LBP – Lipopolysaccharide-binding protein, Sus scrofa [A0A287B5Y6]

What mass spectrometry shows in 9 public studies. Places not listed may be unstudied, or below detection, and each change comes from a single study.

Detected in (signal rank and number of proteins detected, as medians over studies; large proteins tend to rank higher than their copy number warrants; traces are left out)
* blood plasma; no. 150 of 1000 (1 study)
* blood serum; no. 160 of 320 (1 study)
* pancreatic ductal organoids; no. 3600 of 8300 (1 study)
* right atrium; no. 2900 of 5200 (1 study)
* liver; no. 3100 of 5600 (1 study)
* left atrium; no. 3100 of 5200 (1 study)
* pancreas; no. 3800 of 6000 (1 study)
* right ventricle; no. 3500 of 5000 (1 study)

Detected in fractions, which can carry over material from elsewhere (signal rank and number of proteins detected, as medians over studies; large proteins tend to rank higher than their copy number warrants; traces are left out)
* blood plasma, depleted of abundant proteins; no. 150 of 1100 (1 study)
* liver, microsomes; no. 530 of 1800 (1 study)

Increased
* meningitis caused by Streptococcus suis vs healthy — blood serum of weaned male Large White piglets — 1.4x (n=10)